== Polar metabolites identified in serum of adult male Wistar rats ==

Serum was taken from adult male Wistar rats that were either group-housed or kept in chronic social isolation, a rat model of depression, for six weeks. During the last three weeks, half of each group received daily injections of the antidepressant fluoxetine, a selective serotonin reuptake inhibitor, and the rest received saline. Polar small molecules were extracted and separated by hydrophilic interaction chromatography before high-resolution mass spectrometry. The compounds were named by matching their fragment spectra to libraries, and the list pools all groups.

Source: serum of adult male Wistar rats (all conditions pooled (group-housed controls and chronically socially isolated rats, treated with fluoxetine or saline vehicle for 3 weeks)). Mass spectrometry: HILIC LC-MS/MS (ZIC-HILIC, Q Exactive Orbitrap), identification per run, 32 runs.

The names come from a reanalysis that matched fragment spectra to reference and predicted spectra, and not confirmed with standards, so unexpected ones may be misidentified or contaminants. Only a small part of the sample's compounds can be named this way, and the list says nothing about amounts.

4-Guanidinobutanoic acid: identified in 32 of 32 runs
5-Methylcytosine: identified in 32 of 32 runs
Arginine: identified in 32 of 32 runs
CAR 2:0: identified in 32 of 32 runs
Choline: identified in 32 of 32 runs
Citrulline: identified in 32 of 32 runs
Cytosine: identified in 32 of 32 runs
Glu-Gly: identified in 32 of 32 runs
Glutamic acid: identified in 32 of 32 runs
Histamine: identified in 32 of 32 runs
Histidine: identified in 32 of 32 runs
Kynurenine: identified in 32 of 32 runs
Methionine: identified in 32 of 32 runs
N-Methyllysine: identified in 32 of 32 runs
N6,N6,N6-Trimethyllysine: identified in 32 of 32 runs
Nicotinamide: identified in 32 of 32 runs
Pantothenic acid: identified in 32 of 32 runs
Phenylalanine: identified in 32 of 32 runs
Tyrosine: identified in 32 of 32 runs
3-Methylhistamine: identified in 31 of 32 runs
Deoxycytidine: identified in 31 of 32 runs
Glutamine: identified in 31 of 32 runs
Glycerophosphocholine: identified in 31 of 32 runs
SDMA: identified in 31 of 32 runs
Thiamine: identified in 31 of 32 runs
2,5-Bis(acetylamino)pentanoic acid: identified in 30 of 32 runs
1-Methylnicotinamide: identified in 29 of 32 runs
5'-Methylthioadenosine: identified in 29 of 32 runs
Acetylcitrulline: identified in 29 of 32 runs
Urocanic acid: identified in 29 of 32 runs
Hippuric acid: identified in 28 of 32 runs
Putrescine: identified in 26 of 32 runs
Spermidine: identified in 26 of 32 runs
Methionine sulfoxide: identified in 25 of 32 runs
Carnosine: identified in 24 of 32 runs
5,6-Dihydrothymine: identified in 21 of 32 runs
Ergothioneine: identified in 20 of 32 runs
N-Acetylphenylalanine: identified in 18 of 32 runs
Serine: identified in 16 of 32 runs
S-Methylmethionine: identified in 15 of 32 runs
Aspartic acid: identified in 14 of 32 runs
Tryptophan: identified in 14 of 32 runs
N8-Acetylspermidine: identified in 13 of 32 runs
Cystine: identified in 12 of 32 runs
Anserine: identified in 11 of 32 runs
Pseudouridine: identified in 11 of 32 runs
4-Hydroxyhippuric acid: identified in 10 of 32 runs
Creatine: identified in 10 of 32 runs
5-Hydroxylysine: identified in 8 of 32 runs
Cholic acid: identified in 8 of 32 runs
N-Acetylserotonin: identified in 8 of 32 runs
Proline: identified in 5 of 32 runs
Pyridoxal: identified in 5 of 32 runs
N-Acetyltryptophan: identified in 4 of 32 runs
N2,N2-Dimethylguanosine: identified in 4 of 32 runs
Taurine: identified in 4 of 32 runs
Adenosine: identified in 2 of 32 runs
Azelaic acid: identified in 2 of 32 runs
Glycocholic acid: identified in 2 of 32 runs

Most of the consistently found compounds are amino acids and their derivatives, including methylated lysines, citrulline, kynurenine and histidine-derived histamine and urocanic acid, alongside choline and glycerophosphocholine. Polyamines (putrescine, spermidine, N8-acetylspermidine) and diet-derived molecules such as ergothioneine, hippuric acid and S-methylmethionine also appear. The method favours polar compounds, so lipids are largely missing.